## 1,3-beta-glucanosyltransferase (NCU06781) in Neurospora crassa [Q1K8Y9]

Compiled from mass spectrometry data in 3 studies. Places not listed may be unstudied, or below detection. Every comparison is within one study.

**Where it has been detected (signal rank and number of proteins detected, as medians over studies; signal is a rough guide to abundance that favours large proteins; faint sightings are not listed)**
conidia — #890 of 3600 (1 study)
mycelium — #1200 of 3600 (1 study)
cultured cells — #1200 of 3200 (2 studies, 1100 to 1300)